## SHexCer 18:1;O2/18:0

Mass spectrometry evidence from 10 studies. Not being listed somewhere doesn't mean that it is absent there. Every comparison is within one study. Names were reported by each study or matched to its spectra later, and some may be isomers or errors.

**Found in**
  brain (Mus musculus); 2 studies
  superior frontal grey matter (Homo sapiens); 1 study
  superior frontal white matter (Homo sapiens); 1 study
  superior parietal grey matter (Homo sapiens); 1 study
  superior parietal white matter (Homo sapiens); 1 study
  hippocampus (Homo sapiens); 1 study
  HEK293 cells (Homo sapiens); 1 study
  microglia (Homo sapiens); 1 study
  eye (Mus musculus); 1 study
  cortical neurons (Mus musculus); 1 study
  cerebrum (Mus musculus); 1 study
  microglia (Mus musculus); 1 study
  cortex (Mus musculus); 1 study

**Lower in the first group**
  APP knock-in vs no APP knock-in, wild-type Gpr34, 16 months old [FACS-sorted microglia from brains of mice]: 2x (n=6)